**PA14_61430 (Aminopeptidase), Pseudomonas aeruginosa [A0A0H2ZHD3]**

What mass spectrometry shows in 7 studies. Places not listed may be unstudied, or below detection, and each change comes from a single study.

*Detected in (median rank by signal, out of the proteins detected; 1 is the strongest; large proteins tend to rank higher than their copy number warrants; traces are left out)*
cultured cells — no. 680 of 2400 (6 studies, 270 to 1800)

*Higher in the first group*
nutrient-replete growth vs 48 h nitrogen starvation [Pseudomonas aeruginosa UCBPP-PA14 cells in MOPS minimal medium]: 4.4× (n=4)

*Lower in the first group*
6 h vs 1 h of growth [Pseudomonas aeruginosa PA14 liquid cultures]: 1.8× (n=4)
10 h vs 1 h of growth [Pseudomonas aeruginosa PA14 liquid cultures]: 2× (n=4)

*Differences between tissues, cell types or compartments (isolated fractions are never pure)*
polyphosphate granule-enriched pellet vs whole cell lysate [Pseudomonas aeruginosa UCBPP-PA14 cells grown in minimal medium]: quantified only in Whole lysate (n=2)